== Cytochrome b-c1 complex subunit 2, mitochondrial (UQCRC2), Bos taurus ==

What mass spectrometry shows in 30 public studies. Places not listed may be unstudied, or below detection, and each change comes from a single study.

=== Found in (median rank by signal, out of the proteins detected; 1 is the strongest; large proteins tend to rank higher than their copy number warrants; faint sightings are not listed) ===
  kidney: rank 190 of 5200 (1 study)
  myoblasts: rank 190 of 4800 (1 study)
  4-6 cell embryo: rank 120 of 1600 (1 study)
  sperm: rank 120 of 1700 (3 studies, 63 to 140)
  embryo: rank 130 of 1700 (1 study)
  8-12 cell embryo: rank 120 of 1600 (1 study)
  cerebral cortex: rank 110 of 1200 (1 study)
  blastocyst: rank 140 of 2000 (1 study)
  rumen epithelium: rank 190 of 3000 (1 study)
  granulosa cells: rank 230 of 4100 (1 study)
  cumulus cells: rank 180 of 2100 (1 study)
  skeletal muscle: rank 140 of 940 (1 study)
  longissimus thoracis muscle: rank 120 of 600 (1 study)
  peripheral blood lymphocytes: rank 220 of 1900 (1 study)
  MDBK cells: rank 290 of 3100 (1 study)
  MDBK cells (Bos taurus with Caprine alphaherpesvirus 1): rank 290 of 3100 (1 study)
  arcuate nucleus: rank 340 of 4300 (1 study)
  milk somatic cells: rank 220 of 1500 (1 study)
  anterior pituitary: rank 350 of 3800 (1 study)
  testis: rank 620 of 4400 (1 study)
  oocytes: rank 290 of 700 (2 studies, 250 to 340)
  corpus luteum: rank 460 of 1700 (1 study)
  liver: rank 300 of 720 (1 study)
  endometrial epithelial cells: rank 510 of 1700 (1 study)
  soft palate epithelial cells (Bos taurus with Foot-and-mouth disease virus): rank 1500 of 2400 (1 study)

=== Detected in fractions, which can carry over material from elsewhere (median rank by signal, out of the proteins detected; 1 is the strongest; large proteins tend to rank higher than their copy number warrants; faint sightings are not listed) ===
  heart, mitochondria: rank 19 of 3500 (1 study)
  retinal rod outer segment discs, membranes: rank 55 of 380 (1 study)
  rod outer segments, membranes: rank 220 of 2900 (1 study)
  liver, membranes: rank 150 of 1000 (1 study)
  endometrium, decellularized extracellular matrix: rank 520 of 1900 (1 study)
  oviduct, decellularized extracellular matrix: rank 590 of 2500 (1 study)

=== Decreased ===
  pregnancy month >7 vs month 1-2 [corpus luteum of German Fleckvieh dairy cows]: 1.5× (n=8)